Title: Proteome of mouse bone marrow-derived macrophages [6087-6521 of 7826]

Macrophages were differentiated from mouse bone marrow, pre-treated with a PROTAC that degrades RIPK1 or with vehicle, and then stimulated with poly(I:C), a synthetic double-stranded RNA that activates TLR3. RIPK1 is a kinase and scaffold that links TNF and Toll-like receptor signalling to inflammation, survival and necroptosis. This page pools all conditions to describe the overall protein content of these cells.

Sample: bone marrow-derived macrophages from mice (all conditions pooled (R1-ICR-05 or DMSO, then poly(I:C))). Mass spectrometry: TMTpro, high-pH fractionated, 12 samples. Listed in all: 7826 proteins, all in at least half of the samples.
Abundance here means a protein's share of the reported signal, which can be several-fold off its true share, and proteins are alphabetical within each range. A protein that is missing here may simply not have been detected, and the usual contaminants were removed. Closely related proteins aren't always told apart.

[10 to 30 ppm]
Aar2 Protein AAR2 homolog [Q9D2V5]
Acp5 Tartrate-resistant acid phosphatase type 5 [Q05117]
Acy3 N-acyl-aromatic-L-amino acid amidohydrolase (carboxylate-forming) [Q91XE4]
Adck5 Uncharacterized aarF domain-containing protein kinase 5 [Q80V03]
Adnp2 Activity-dependent neuroprotector homeobox protein 2 [Q8CHC8]
Aebp1 Adipocyte enhancer-binding protein 1 [Q640N1]
Agap1 Arf-GAP with GTPase, ANK repeat and PH domain-containing protein 1 [Q8BXK8]
Alas1 5-aminolevulinate synthase, non-specific, mitochondrial [Q8VC19]
Alg10b Dol-P-Glc:Glc(2)Man(9)GlcNAc(2)-PP-Dol alpha-1,2-glucosyltransferase [Q3UGP8]
Ambra1 Activating molecule in BECN1-regulated autophagy protein 1 [A2AH22]
Angptl2 Angiopoietin-related protein 2 [Q9R045]
Ankrd49 Ankyrin repeat domain-containing protein 49 [Q8VE42]
Apba3 Amyloid-beta A4 precursor protein-binding family A member 3 [O88888]
Arhgef39 Rho guanine nucleotide exchange factor 39 [Q66JY6]
Arhgef40 Rho guanine nucleotide exchange factor 40 [Q3UPH7]
Arrdc1 Arrestin domain-containing protein 1 [Q99KN1]
Arv1 Protein ARV1 [Q9D0U9]
Asb3 Ankyrin repeat and SOCS box protein 3 [Q9WV72]
Asb6 Ankyrin repeat and SOCS box protein 6 [Q91ZU1]
Atg14 Beclin 1-associated autophagy-related key regulator [Q8CDJ3]
Atg4a Cysteine protease ATG4A [Q8C9S8]
Atpsckmt ATP synthase subunit C lysine N-methyltransferase [Q9D1Z3]
B3galt6 Beta-1,3-galactosyltransferase 6 [Q91Z92]
B3gnt3 N-acetyllactosaminide beta-1,3-N-acetylglucosaminyltransferase 3 [Q5JCS9]
Bacc1 BPTF-associated chromatin complex component 1 [Q9DCT6]
Bap1 Ubiquitin carboxyl-terminal hydrolase BAP1 [Q99PU7]
Bclaf3 BCLAF1 and THRAP3 family member 3 [A2AG58]
Birc3 Baculoviral IAP repeat-containing protein 3 [O08863]
Blm RecQ-like DNA helicase BLM [O88700]
Borcs8 BLOC-1-related complex subunit 8 [Q9D6Y4]
Bri3 Membrane protein BRI3 [P28662]
Btbd1 BTB/POZ domain-containing protein 1 [P58544]
Bub1 Mitotic checkpoint serine/threonine-protein kinase BUB1 [O08901]
Ca2 Carbonic anhydrase 2 [P00920]
Casp8ap2 CASP8-associated protein 2 [Q9WUF3]
Cass4 Cas scaffolding protein family member 4 [Q08EC4]
Cav1 Caveolin-1 [P49817]
Cbx8 Chromobox protein homolog 8 [Q9QXV1]
Ccdc174 Coiled-coil domain-containing protein 174 [Q3U155]
Ccdc69 Coiled-coil domain-containing protein 69 [Q3TCJ8]
Ccdc97 Coiled-coil domain-containing protein 97 [Q9DBT3]
Ccl6 C-C motif chemokine 6 [P27784]
Ccnk Cyclin-K [O88874]
Ccr2 C-C chemokine receptor type 2 [P51683]
Ccr5 C-C chemokine receptor type 5 [P51682]
Cd244 Natural killer cell receptor 2B4 [Q07763]
Cd274 Programmed cell death 1 ligand 1 [Q9EP73]
Cd300a CMRF35-like molecule 8 [Q6SJQ0]
Cdadc1 Cytidine and dCMP deaminase domain-containing protein 1 [Q8BMD5]
Cdc37l1 Hsp90 co-chaperone Cdc37-like 1 [Q9CZP7]
Cdh11 Cadherin-11 [P55288]
Cdipt CDP-diacylglycerol--inositol 3-phosphatidyltransferase [Q8VDP6]
Cdk17 Cyclin-dependent kinase 17 [Q8K0D0]
Cdkn1a Cyclin-dependent kinase inhibitor 1 [P39689]
Cdkn2c Cyclin-dependent kinase 4 inhibitor C [Q60772]
Cdt1 DNA replication factor Cdt1 [Q8R4E9]
Cenpa Histone H3-like centromeric protein A [O35216]
Cenpt Centromere protein T [Q3TJM4]
Cflar CASP8 and FADD-like apoptosis regulator [O35732]
Cgrrf1 Cell growth regulator with RING finger domain protein 1 [Q8BMJ7]
Chrac1 Chromatin accessibility complex protein 1 [Q9JKP8]
Cks1b Cyclin-dependent kinases regulatory subunit 1 [P61025]
Cln8 Protein CLN8 [Q9QUK3]
Cmklr1 Chemerin-like receptor 1 [P97468]
Cnep1r1 Nuclear envelope phosphatase-regulatory subunit 1 [Q3UJ81]
Cnn1 Calponin-1 [Q08091]
Cnot6 CCR4-NOT transcription complex subunit 6 [Q8K3P5]
Col4a2 Collagen alpha-2(IV) chain [P08122]
Col8a1 Collagen alpha-1(VIII) chain [Q00780]
Cop1 E3 ubiquitin-protein ligase COP1 [Q9R1A8]
Coq4 Ubiquinone biosynthesis protein COQ4 homolog, mitochondrial [Q8BGB8]
Coq7 NADPH-dependent 3-demethoxyubiquinone 3-hydroxylase, mitochondrial [P97478]
Cox11 Cytochrome c oxidase assembly protein COX11, mitochondrial [Q6P8I6]
Cpne8 Copine-8 [Q9DC53]
Csf1 Macrophage colony-stimulating factor 1 [P07141]
Csf2rb2 Interleukin-3 receptor class 2 subunit beta [P26954]
Csnk1g1 Casein kinase I isoform gamma-1 [Q8BTH8]
Cst7 Cystatin-F [O89098]
Cuta Protein CutA [Q9CQ89]
Cxcr4 C-X-C chemokine receptor type 4 [P70658]
Cyb5b Cytochrome b5 type B [Q9CQX2]
Dapk1 Death-associated protein kinase 1 [Q80YE7]
Dapp1 Dual adapter for phosphotyrosine and 3-phosphotyrosine and 3-phosphoinositide [Q9QXT1]
Dclre1c Protein artemis [Q8K4J0]
Dctpp1 dCTP pyrophosphatase 1 [Q9QY93]
Ddah1 N(G),N(G)-dimethylarginine dimethylaminohydrolase 1 [Q9CWS0]
Ddt D-dopachrome decarboxylase [O35215]
Ddx55 ATP-dependent RNA helicase DDX55 [Q6ZPL9]
Def8 Differentially expressed in FDCP 8 [Q99J78]
Dennd1c DENN domain-containing protein 1C [Q8CFK6]
Dffb DNA fragmentation factor subunit beta [O54788]
Dguok Deoxyguanosine kinase, mitochondrial [Q9QX60]
Dhrs13 Dehydrogenase/reductase SDR family member 13 [Q5SS80]
Disc1 Disrupted in schizophrenia 1 homolog [Q811T9]
Dmac2l ATP synthase subunit s, mitochondrial [Q9CRA7]
Dock6 Dedicator of cytokinesis protein 6 [Q8VDR9]
Donson Protein downstream neighbor of Son [Q9QXP4]
Dpcd Protein DPCD [Q8BPA8]
Dpy19l4 Probable C-mannosyltransferase DPY19L4 [A2AJQ3]
DSCC1 Sister chromatid cohesion protein DCC1 [Q14AI0]
Dsp Desmoplakin [E9Q557]
Dusp6 Dual specificity protein phosphatase 6 [Q9DBB1]
Dvl2 Segment polarity protein dishevelled homolog DVL-2 [Q60838]
E2f4 Transcription factor E2F4 [Q8R0K9]
Ears2 Nondiscriminating glutamyl-tRNA synthetase EARS2, mitochondrial [Q9CXJ1]
Eef2kmt Protein-lysine N-methyltransferase EEF2KMT [Q3UZW7]
Ehbp1 EH domain-binding protein 1 [Q69ZW3]
Elk3 ETS domain-containing protein Elk-3 [P41971]
Ell2 RNA polymerase II elongation factor ELL2 [Q3UKU1]
Elp5 Elongator complex protein 5 [Q99L85]
Enpp4 Bis(5'-adenosyl)-triphosphatase enpp4 [Q8BTJ4]
Epc2 Enhancer of polycomb homolog 2 [Q8C0I4]
Epm2aip1 EPM2A-interacting protein 1 [Q8VEH5]
Eral1 GTPase Era, mitochondrial [Q9CZU4]
Evi2a Protein EVI2A [P20934]
Extl2 Exostosin-like 2 [Q9ES89]
Extl3 Exostosin-like 3 [Q9WVL6]
Fam221a Protein FAM221A [Q8C790]
Fam32a Protein FAM32A [Q9CR80]
Fancg Fanconi anemia group G protein homolog [Q9EQR6]
Fbxo7 F-box only protein 7 [Q3U7U3]
Fcf1 rRNA-processing protein FCF1 homolog [Q9CTH6]
Fdft1 Squalene synthase [P53798]
Fggy FGGY carbohydrate kinase domain-containing protein [A2AJL3]
Furin Furin [P23188]
Fxn Frataxin, mitochondrial [O35943]
Fyttd1 UAP56-interacting factor [Q91Z49]
Galnt10 Polypeptide N-acetylgalactosaminyltransferase 10 [Q6P9S7]
Ganc Neutral alpha-glucosidase C [Q8BVW0]
Gca Grancalcin [Q8VC88]
Gcnt1 Beta-1,3-galactosyl-O-glycosyl-glycoprotein beta-1,6-N-acetylglucosaminyltransferase [Q09324]
Get1 Guided entry of tail-anchored proteins factor 1 [Q8K0D7]
Ggnbp2 Gametogenetin-binding protein 2 [Q5SV77]
Gnb4 Guanine nucleotide-binding protein subunit beta-4 [P29387]
Gpatch4 G patch domain-containing protein 4 [Q3TFK5]
Gpr180 Integral membrane protein GPR180 [Q8BPS4]
Grm1 Metabotropic glutamate receptor 1 [P97772]
Gskip GSK3B-interacting protein [Q8BGR8]
Gstz1 Maleylacetoacetate isomerase [Q9WVL0]
Gtpbp3 5-taurinomethyluridine-[tRNA] synthase subunit GTPB3, mitochondrial [Q923K4]
Habp4 Intracellular hyaluronan-binding protein 4 [Q9JKS5]
Hbp1 HMG box-containing protein 1 [Q8R316]
Hdac10 Polyamine deacetylase HDAC10 [Q6P3E7]
Hgh1 Protein HGH1 homolog [Q8C3I8]
Hkdc1 Hexokinase HKDC1 [Q91W97]
Hmgn3 High mobility group nucleosome-binding domain-containing protein 3 [Q9DCB1]
Icam2 Intercellular adhesion molecule 2 [P35330]
Ier3ip1 Immediate early response 3-interacting protein 1 [Q9CR20]
Iffo2 Intermediate filament family orphan 2 [Q8R2V2]
Ift74 Intraflagellar transport protein 74 homolog [Q8BKE9]
Ikzf5 Zinc finger protein Pegasus [Q8BU00]
Il2rg Cytokine receptor common subunit gamma [P34902]
Ing2 Inhibitor of growth protein 2 [Q9ESK4]
Ing3 Inhibitor of growth protein 3 [Q8VEK6]
Ints15 Integrator complex subunit 15 [Q8BGA7]
Isoc2a Isochorismatase domain-containing protein 2A [P85094]
Itfg1 T-cell immunomodulatory protein [Q99KW9]
Itgax Integrin alpha-X [Q9QXH4]
Itgb1bp1 Integrin beta-1-binding protein 1 [O35671]
Itm2c Integral membrane protein 2C [Q91VK4]
Itpk1 Inositol-tetrakisphosphate 1-kinase [Q8BYN3]
Jund Transcription factor JunD [P15066]
Kansl2 KAT8 regulatory NSL complex subunit 2 [Q8BQR4]
Kat5 Histone acetyltransferase KAT5 [Q8CHK4]
Katnal1 Katanin p60 ATPase-containing subunit A-like 1 [Q8K0T4]
Khk Ketohexokinase [P97328]
Kif5c Kinesin heavy chain isoform 5C [P28738]
Kifc3 Kinesin-like protein KIFC3 [O35231]
Klf6 Krueppel-like factor 6 [O08584]
Kmt5c Histone-lysine N-methyltransferase KMT5C [Q6Q783]
Lage3 EKC/KEOPS complex subunit Lage3 [Q9CR70]
Lama5 Laminin subunit alpha-5 [Q61001]
Lamtor3 Ragulator complex protein LAMTOR3 [O88653]
Limk1 LIM domain kinase 1 [P53668]
Lin37 Protein lin-37 homolog [Q9D8N6]
Loxl2 Lysyl oxidase homolog 2 [P58022]
Lrp8 Low-density lipoprotein receptor-related protein 8 [Q924X6]
Lsr Lipolysis-stimulated lipoprotein receptor [Q99KG5]
Ltb4r Leukotriene B4 receptor 1 [O88855]
Ly6c2 Lymphocyte antigen 6C2 [P0CW03]
Ly96 Lymphocyte antigen 96 [Q9JHF9]
Lztr1 Leucine-zipper-like transcriptional regulator 1 [Q9CQ33]
Map1b Microtubule-associated protein 1B [P14873]
Mbtps2 Membrane-bound transcription factor site-2 protease [Q8CHX6]
Mcee Methylmalonyl-CoA epimerase, mitochondrial [Q9D1I5]
Mea1 Male-enhanced antigen 1 [Q64327]
Med22 Mediator of RNA polymerase II transcription subunit 22 [Q62276]
Med25 Mediator of RNA polymerase II transcription subunit 25 [Q8VCB2]
Med28 Mediator of RNA polymerase II transcription subunit 28 [Q920D3]
Mfsd11 UNC93-like protein MFSD11 [Q8BJ51]
Mga MAX gene-associated protein [A2AWL7]
Mgmt Methylated-DNA--protein-cysteine methyltransferase [P26187]
Mgst3 Glutathione S-transferase 3, mitochondrial [Q9CPU4]
Mical3 [F-actin]-monooxygenase MICAL3 [Q8CJ19]
Mis18a Protein Mis18-alpha [Q9CZJ6]
Mllt10 Protein AF-10 [O54826]
Mlst8 Target of rapamycin complex subunit LST8 [Q9DCJ1]
Mlxip MLX-interacting protein [Q2VPU4]
Mmgt1 ER membrane protein complex subunit 5 [Q8K273]
Morf4l2 Mortality factor 4-like protein 2 [Q9R0Q4]
Mospd1 Motile sperm domain-containing protein 1 [Q8VEL0]
Mpdu1 Mannose-P-dolichol utilization defect 1 protein [Q9R0Q9]
Mpnd MPN domain-containing protein [Q3TV65]
Mrm1 rRNA methyltransferase 1, mitochondrial [Q99J25]
Mrpl10 Large ribosomal subunit protein uL10m [Q3TBW2]
Msantd2 Myb/SANT-like DNA-binding domain-containing protein 2 [Q6NZR2]
Msh3 DNA mismatch repair protein Msh3 [P13705]
Mthfd2l Bifunctional methylenetetrahydrofolate dehydrogenase/cyclohydrolase 2, mitochondrial [D3YZG8]
Mthfsd Methenyltetrahydrofolate synthase domain-containing protein [Q3URQ7]
Mtln Mitoregulin [Q8BT35]
Mtnd1 NADH-ubiquinone oxidoreductase chain 1 [P03888]
Mtrf1 Peptide chain release factor 1, mitochondrial [Q8K126]
Mvb12b Multivesicular body subunit 12B [Q6KAU4]
Myh14 Myosin-14 [Q6URW6]
Mzt1 Mitotic-spindle organizing protein 1 [Q8BUR9]
N4bp2l1 NEDD4-binding protein 2-like 1 [Q3V2Q8]
N4bp2l2 NEDD4-binding protein 2-like 2 [Q8JZS6]
Nckap1 Nck-associated protein 1 [P28660]
Ncoa2 Nuclear receptor coactivator 2 [Q61026]
Ndufa11 NADH dehydrogenase [ubiquinone] 1 alpha subcomplex subunit 11 [Q9D8B4]
Nectin4 Nectin-4 [Q8R007]
Neil2 Endonuclease 8-like 2 [Q6R2P8]
Nexn Nexilin [Q7TPW1]
Nfkbia NF-kappa-B inhibitor alpha [Q9Z1E3]
Ngdn Neuroguidin [Q9DB96]
Nhej1 Non-homologous end-joining factor 1 [Q3KNJ2]
Nherf2 Na(+)/H(+) exchange regulatory cofactor NHE-RF2 [Q9JHL1]
Nme7 Nucleoside diphosphate kinase homolog 7 [Q9QXL8]
Nr1h2 Oxysterols receptor LXR-beta [Q60644]
Nr2c2ap Nuclear receptor 2C2-associated protein [Q3TV70]
Nudt18 8-oxo-dGDP phosphatase NUDT18 [Q3U2V3]
Nufip1 FMR1-interacting protein NUFIP1 [Q9QXX8]
Ogfrl1 Opioid growth factor receptor-like protein 1 [Q8VE52]
Ogg1 N-glycosylase/DNA lyase [O08760]
Ovca2 Esterase OVCA2 [Q9D7E3]
Pabir1 P2R1A-PPP2R2A-interacting phosphatase regulator 1 [Q9DB52]
Parva Alpha-parvin [Q9EPC1]
Pdcd2l Programmed cell death protein 2-like [Q8C5N5]
Pde4a 3',5'-cyclic-AMP phosphodiesterase 4A [O89084]
Pdrg1 p53 and DNA damage-regulated protein 1 [P59048]
Pecr Peroxisomal trans-2-enoyl-CoA reductase [Q99MZ7]
Pglyrp1 Peptidoglycan recognition protein 1 [O88593]
Phf21a PHD finger protein 21A [Q6ZPK0]
Pias4 E3 SUMO-protein ligase PIAS4 [Q9JM05]
Pigq Phosphatidylinositol N-acetylglucosaminyltransferase subunit Q [Q9QYT7]
Pkib cAMP-dependent protein kinase inhibitor beta [Q04758]
Plcd3 1-phosphatidylinositol 4,5-bisphosphate phosphodiesterase delta-3 [Q8K2J0]
Plekha3 Pleckstrin homology domain-containing family A member 3 [Q9ERS4]
Plekhm3 Pleckstrin homology domain-containing family M member 3 [Q8BM47]
Plp2 Proteolipid protein 2 [Q9R1Q7]
Plscr4 Phospholipid scramblase 4 [P58196]
Plxdc2 Plexin domain-containing protein 2 [Q9DC11]
Plxna2 Plexin-A2 [P70207]
Pold4 DNA polymerase delta subunit 4 [Q9CWP8]
Polh DNA polymerase eta [Q9JJN0]
Polr1f DNA-directed RNA polymerase I subunit RPA43 [Q78WZ7]
Polr3d DNA-directed RNA polymerase III subunit RPC4 [Q91WD1]
Polr3f DNA-directed RNA polymerase III subunit RPC6 [Q921X6]
Pop7 Ribonuclease P protein subunit p20 [Q9DCH2]
Ppic Peptidyl-prolyl cis-trans isomerase C [P30412]
Ppm1m Protein phosphatase 1M [Q8BU27]
Ppp1r35 Protein phosphatase 1 regulatory subunit 35 [Q9D8C8]
Prkd2 Serine/threonine-protein kinase D2 [Q8BZ03]
Prnp Major prion protein [P04925]
Psen2 Presenilin-2 [Q61144]
Psmg2 Proteasome assembly chaperone 2 [Q9EST4]
Psmg4 Proteasome assembly chaperone 4 [P0C7N9]
Pstk L-seryl-tRNA(Sec) kinase [Q8BP74]
Ptp4a1 Protein tyrosine phosphatase type IVA 1 [Q63739]
Ptpn22 Tyrosine-protein phosphatase non-receptor type 22 [P29352]
Q5EBG8 Uncharacterized protein C1orf50 homolog
Rab44 Ras-related protein Rab-44 [Q8CB87]
Rabgap1l Rab GTPase-activating protein 1-like [A6H6A9]
Rad51c DNA repair protein RAD51 homolog 3 [Q924H5]
Rad54l2 Helicase ARIP4 [Q99NG0]
Rai1 Retinoic acid-induced protein 1 [Q61818]
Rap1gap2 Rap1 GTPase-activating protein 2 [Q5SVL6]
Rasgef1b Ras-GEF domain-containing family member 1B [Q8JZL7]
Rbm38 RNA-binding protein 38 [Q62176]
Rcan3 Calcipressin-3 [Q9JKK0]
Recql4 ATP-dependent DNA helicase Q4 [Q75NR7]
Recql5 ATP-dependent DNA helicase Q5 [Q8VID5]
Reps2 RalBP1-associated Eps domain-containing protein 2 [Q80XA6]
Retnlg Resistin-like gamma [Q8K426]
Rgp1 RAB6A-GEF complex partner protein 2 [Q8BHT7]
Rhod Rho-related GTP-binding protein RhoD [P97348]
Rhoq Rho-related GTP-binding protein RhoQ [Q8R527]
Rimoc1 RAB7A-interacting MON1-CCZ1 complex subunit 1 [Q8BR90]
Riok2 Serine/threonine-protein kinase RIO2 [Q9CQS5]
Rmnd5b E3 ubiquitin-protein transferase RMND5B [Q91YQ7]
Rnase4 Ribonuclease 4 [Q9JJH1]
Rnf121 E3 ubiquitin ligase Rnf121 [Q8R1Z9]
Rnf128 E3 ubiquitin-protein ligase RNF128 [Q9D304]
Rnf135 E3 ubiquitin-protein ligase RNF135 [Q9CWS1]
Rnf167 E3 ubiquitin-protein ligase RNF167 [Q91XF4]
Rnf41 E3 ubiquitin-protein ligase NRDP1 [Q8BH75]
Rpap2 Putative RNA polymerase II subunit B1 CTD phosphatase Rpap2 [Q8VC34]
Rpf1 Ribosome production factor 1 [Q7TND5]
Rwdd2b RWD domain-containing protein 2B [Q99M03]
Rxra Retinoic acid receptor RXR-alpha [P28700]
Scoc Short coiled-coil protein [Q78YZ6]
Sdc4 Syndecan-4 [O35988]
Sdccag8 Serologically defined colon cancer antigen 8 homolog [Q80UF4]
Sdhaf3 Succinate dehydrogenase assembly factor 3, mitochondrial [Q8BQU3]
Sel1l3 Protein sel-1 homolog 3 [Q80TS8]
Sesn1 Sestrin-1 [P58006]
Setd6 N-lysine methyltransferase SETD6 [Q9CWY3]
Sgf29 SAGA-associated factor 29 [Q9DA08]
Shb SH2 domain-containing adapter protein B [Q6PD21]
Sidt2 SID1 transmembrane family member 2 [Q8CIF6]
Sigmar1 Sigma non-opioid intracellular receptor 1 [O55242]
Sirt5 NAD-dependent protein deacylase sirtuin-5, mitochondrial [Q8K2C6]
Slc25a14 Brain mitochondrial carrier protein 1 [Q9Z2B2]
Slc25a17 Peroxisomal membrane protein PMP34 [O70579]
Slc31a1 High affinity copper uptake protein 1 [Q8K211]
Slc35b4 Nucleotide sugar transporter SLC35B4 [Q8CIA5]
Slc35e1 Solute carrier family 35 member E1 [Q8CD26]
Slc38a7 Sodium-coupled neutral amino acid transporter 7 [Q8BWH0]
Slc38a9 Neutral amino acid transporter 9 [Q8BGD6]
Slc66a2 Solute carrier family 66 member 2 [Q80XM9]
Slc8a1 Sodium/calcium exchanger 1 [P70414]
Smad3 Mothers against decapentaplegic homolog 3 [Q8BUN5]
Smarca1 SWI/SNF-related matrix-associated actin-dependent regulator of chromatin subfamily A member 1 [Q6PGB8]
Smug1 Single-strand selective monofunctional uracil DNA glycosylase [Q6P5C5]
Smyd2 N-lysine methyltransferase SMYD2 [Q8R5A0]
Smyd4 Protein-lysine N-methyltransferase SMYD4 [Q8BTK5]
Snrnp48 U11/U12 small nuclear ribonucleoprotein 48 kDa protein [Q9D361]
Snta1 Alpha-1-syntrophin [Q61234]
Snx25 Sorting nexin-25 [Q3ZT31]
Sos2 Son of sevenless homolog 2 [Q02384]
Spats2 Spermatogenesis-associated serine-rich protein 2 [Q8K1N4]
Spop Speckle-type POZ protein [Q6ZWS8]
Sppl3 Signal peptide peptidase-like 3 [Q9CUS9]
Spsb2 SPRY domain-containing SOCS box protein 2 [O88838]
Ssh1 Protein phosphatase Slingshot homolog 1 [Q76I79]
St14 Suppressor of tumorigenicity 14 protein homolog [P56677]
St3gal1 CMP-N-acetylneuraminate-beta-galactosamide-alpha-2,3-sialyltransferase 1 [P54751]
Stard3nl STARD3 N-terminal-like protein [Q9DCI3]
Stard4 StAR-related lipid transfer protein 4 [Q99JV5]
Stfa1 Stefin-1 [P35175]
Supt20h Transcription factor SPT20 homolog [Q7TT00]
Supt7l STAGA complex 65 subunit gamma [Q9CZV5]
Suv39h2 Histone-lysine N-methyltransferase SUV39H2 [Q9EQQ0]
Taf11 Transcription initiation factor TFIID subunit 11 [Q99JX1]
Tagln3 Transgelin-3 [Q9R1Q8]
Tango6 Transport and Golgi organization protein 6 homolog [Q8C3S2]
Tarbp2 RISC-loading complex subunit TARBP2 [P97473]
Tasl TLR adapter interacting with SLC15A4 on the lysosome [Q9D3J9]
Tent2 Poly(A) RNA polymerase GLD2 [Q91YI6]
Tet3 Methylcytosine dioxygenase TET3 [Q8BG87]
Tfb1m Dimethyladenosine transferase 1, mitochondrial [Q8JZM0]
Thbd Thrombomodulin [P15306]
Thg1l Probable tRNA(His) guanylyltransferase [Q9CY52]
Ticrr Treslin [Q8BQ33]
Timm22 Mitochondrial import inner membrane translocase subunit Tim22 [Q9CQ85]
Timp2 Metalloproteinase inhibitor 2 [P25785]
Tlk1 Serine/threonine-protein kinase tousled-like 1 [Q8C0V0]
Tmc8 Transmembrane channel-like protein 8 [Q7TN58]
Tmco3 Transmembrane and coiled-coil domain-containing protein 3 [Q8BH01]
Tmem115 Transmembrane protein 115 [Q9WUH1]
Tmem126a Transmembrane protein 126A [Q9D8Y1]
Tmem245 Transmembrane protein 245 [B1AZA5]
Tmem268 Transmembrane protein 268 [Q8R239]
Tmem41b Transmembrane protein 41B [Q8K1A5]
Tmem9 Proton-transporting V-type ATPase complex assembly regulator TMEM9 [Q9CR23]
Tnip2 TNFAIP3-interacting protein 2 [Q99JG7]
Tnrc18 Trinucleotide repeat-containing gene 18 protein [Q80WC3]
Tpcn1 Two pore calcium channel protein 1 [Q9EQJ0]
Tppp3 Tubulin polymerization-promoting protein family member 3 [Q9CRB6]
Trim24 Transcription intermediary factor 1-alpha [Q64127]
Trmt44 Probable tRNA (uracil-O(2)-)-methyltransferase [Q9D2Q2]
Trub1 Pseudouridylate synthase TRUB1 [Q8C0D0]
Tsen2 tRNA-splicing endonuclease subunit Sen2 [Q6P7W5]
Tsen34 tRNA-splicing endonuclease subunit Sen34 [Q8BMZ5]
Tsen54 tRNA-splicing endonuclease subunit Sen54 [Q8C2A2]
Tspan3 Tetraspanin-3 [Q9QY33]
Tsr2 Pre-rRNA-processing protein TSR2 homolog [Q8C8T8]
Tst Thiosulfate sulfurtransferase [P52196]
Ttc39c Tetratricopeptide repeat protein 39C [Q8VE09]
Ttc9c Tetratricopeptide repeat protein 9C [Q810A3]
Tuba1a Tubulin alpha-1A chain [P68369]
Tuba8 Tubulin alpha-8 chain [Q9JJZ2]
Tubgcp6 Gamma-tubulin complex component 6 [G5E8P0]
Tulp4 Tubby-related protein 4 [Q9JIL5]
Tusc3 Dolichyl-diphosphooligosaccharide--protein glycosyltransferase subunit TUSC3 [Q8BTV1]
Txndc11 Thioredoxin domain-containing protein 11 [Q8K2W3]
Txndc15 Thioredoxin domain-containing protein 15 [Q6P6J9]
Txnrd3 Thioredoxin reductase 3 [Q99MD6]
Ube2d2 Ubiquitin-conjugating enzyme E2 D2 [P62838]
Ube2j2 Ubiquitin-conjugating enzyme E2 J2 [Q6P073]
Ube3b Ubiquitin-protein ligase E3B [Q9ES34]
Ubiad1 UbiA prenyltransferase domain-containing protein 1 [Q9DC60]
Ulk1 Serine/threonine-protein kinase ULK1 [O70405]
Urm1 Ubiquitin-related modifier 1 [Q9D2P4]
Usp1 Ubiquitin carboxyl-terminal hydrolase 1 [Q8BJQ2]
Usp30 Ubiquitin carboxyl-terminal hydrolase 30 [Q3UN04]
Usp37 Ubiquitin carboxyl-terminal hydrolase 37 [Q8C0R0]
Usp38 Ubiquitin carboxyl-terminal hydrolase 38 [Q8BW70]
Usp40 Ubiquitin carboxyl-terminal hydrolase 40 [Q8BWR4]
Uty Histone demethylase UTY [P79457]
Uxt Protein UXT [Q9WTZ0]
Vmp1 Vacuole membrane protein 1 [Q99KU0]
Vps72 Vacuolar protein sorting-associated protein 72 homolog [Q62481]
Wdr47 WD repeat-containing protein 47 [Q8CGF6]
Wdr53 WD repeat-containing protein 53 [Q9DB94]
Wdr83 WD repeat domain-containing protein 83 [Q9DAJ4]
Wdr90 WD repeat-containing protein 90 [Q6ZPG2]
Wfs1 Wolframin [P56695]
Xpr1 Solute carrier family 53 member 1 [Q9Z0U0]
Xylt1 Xylosyltransferase 1 [Q811B1]
Yif1a Protein YIF1A [Q91XB7]
Yipf5 Protein YIPF5 [Q9EQQ2]
Zc3h12d Probable ribonuclease ZC3H12D [Q8BIY3]
Zc3h8 Zinc finger CCCH domain-containing protein 8 [Q9JJ48]
Zcchc2 Zinc finger CCHC domain-containing protein 2 [Q69ZB8]
Zcchc24 Zinc finger CCHC domain-containing protein 24 [B2RVL6]
Zcchc4 rRNA N(6)-adenosine-methyltransferase ZCCHC4 [Q8BKW4]
Zcrb1 Zinc finger CCHC-type and RNA-binding motif-containing protein 1 [Q9CZ96]
Zdhhc17 Palmitoyltransferase ZDHHC17 [Q80TN5]
Zdhhc18 Palmitoyltransferase ZDHHC18 [Q5Y5T2]
Zdhhc21 Palmitoyltransferase ZDHHC21 [Q9D270]
Zfp36l1 mRNA decay activator protein ZFP36L1 [P23950]
Zfp41 Zinc finger protein 41 [Q02526]
Zfyve27 Protrudin [Q3TXX3]
Znf131 Zinc finger protein 131 [Q8K3J5]
Znf276 Zinc finger protein 276 [Q8CE64]
Znf280d Zinc finger protein 280D [Q68FE8]
Znf335 Zinc finger protein 335 [A2A5K6]
Znf414 Zinc finger protein 414 [Q9DCK4]
Znf451 E3 SUMO-protein ligase ZNF451 [Q8C0P7]
Znf536 Zinc finger protein 536 [Q8K083]
Znf593 Zinc finger protein 593 [Q9DB42]
Znf787 Zinc finger protein 787 [Q8BIF9]
Znhit2 Zinc finger HIT domain-containing protein 2 [Q9QY66]
Zranb3 DNA annealing helicase and endonuclease ZRANB3 [Q6NZP1]